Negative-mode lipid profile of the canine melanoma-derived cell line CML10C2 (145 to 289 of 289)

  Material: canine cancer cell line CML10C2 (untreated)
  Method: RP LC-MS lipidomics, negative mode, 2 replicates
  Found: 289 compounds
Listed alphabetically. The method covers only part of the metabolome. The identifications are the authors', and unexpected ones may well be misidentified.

  PE 16:1_18:2
  PE 16:1_20:3
  PE 17:0_20:3
  PE 17:0_20:4
  PE 17:1_18:1
  PE 18:0_18:1
  PE 18:0_18:2
  PE 18:0_20:1
  PE 18:0_20:2
  PE 18:0_20:4
  PE 18:0_20:5
  PE 18:0_22:4
  PE 18:0_22:5
  PE 18:0_22:6
  PE 18:0_24:4
  PE 18:0_24:5 (tentative)
  PE 18:1/18:1
  PE 18:1_18:2
  PE 18:1_19:0
  PE 18:1_20:1
  PE 18:1_20:4
  PE 18:1_20:5
  PE 18:1_22:0
  PE 18:1_22:1
  PE 18:1_22:6
  PE 18:1_24:0
  PE 18:1_24:1
  PE 18:2_24:0
  PE 18:2_24:1
  PE 19:0_20:2
  PE 20:0_20:4
  PE 20:2_22:2
  PE 20:3_24:0
  PE 20:4_22:0
  PE 20:4_24:0
  PE 20:4_24:1
  PE O-16:0/16:0
  PE O-16:0/18:1
  PE O-16:0/20:2
  PE O-16:1/16:0
  PE O-16:1/16:1
  PE O-16:1/18:1
  PE O-18:0/16:0
  PE O-18:0/20:2
  PE O-18:0/22:2
  PE O-18:1/16:0
  PE O-18:1/18:1
  PE O-18:1/20:0
  PE O-18:1/20:1
  PE O-18:1/20:2
  PE O-18:1/22:1
  PE O-18:1/22:2
  PE O-18:1/22:4
  PE O-20:1/16:0
  PE O-20:1/22:4
  PE O-22:1/20:4
  PE P-16:0/17:1
  PE P-16:0/18:3
  PE P-16:0/20:4
  PE P-16:0/20:5
  PE P-16:0/22:4
  PE P-16:1/20:4
  PE P-18:0/17:1
  PE P-18:0/19:1
  PE P-18:0/20:4
  PE P-18:0/20:5
  PE P-18:0/22:5
  PE P-18:1/16:1
  PE P-18:1/18:1
  PE P-18:1/18:2
  PE P-18:1/20:4
  PE P-18:1/20:5
  PE P-18:1/22:2
  PE P-18:1/22:4
  PE P-18:1/22:6
  PE P-20:0/20:4
  PE P-20:0/22:6
  PE P-20:1/22:1
  PE P-20:1/22:2
  PE P-20:1/22:5
  PE P-22:1/20:4
  PG 16:0_22:6
  PG 16:1_22:6
  PG 18:1/18:1
  PG 18:1_22:5
  PG 18:2_22:6
  PG 22:6_22:6
  PI 14:1_18:0
  PI 16:0_18:1
  PI 16:0_20:3
  PI 16:0_20:4
  PI 16:0_22:6
  PI 16:0_24:4
  PI 16:1_18:1
  PI 16:1_20:4
  PI 17:0_20:4
  PI 18:0_18:1
  PI 18:0_18:2
  PI 18:0_20:4
  PI 18:0_22:3
  PI 18:0_22:4
  PI 18:0_22:6
  PI 18:1_18:1
  PI 18:1_20:2
  PI 18:1_20:3
  PI 18:1_20:4
  PI 18:1_20:5
  PI 18:1_22:5
  PI 18:1_22:6
  PI O-18:1_20:4
  PS 16:0_20:3
  PS 16:0_20:4
  PS 16:1_18:1
  PS 16:1_19:1
  PS 17:1_18:0
  PS 18:0_18:1
  PS 18:0_20:1
  PS 18:0_20:2
  PS 18:0_20:3
  PS 18:0_22:4
  PS 18:0_24:6
  PS 18:1_18:1
  PS 18:1_18:2
  PS 18:1_18:4
  PS 18:1_19:1
  PS 18:1_20:4
  PS 18:1_22:0
  PS 18:1_22:1
  PS 18:1_24:0
  PS 18:1_24:1
  PS 18:2_20:3
  PS 19:1_20:4 (tentative)
  PS 20:1_20:2
  PS 20:3_20:3
  PS 20:3_20:4
  PS 20:3_22:6
  PS 20:4_24:1
  PS O-16:1_20:4
  PS O-18:1_16:1
  PS O-18:1_18:1
  PS O-18:1_20:4
  PS P-18:1_16:1
  PS P-18:1_18:1
  PS P-18:1_20:4
  Stearic acid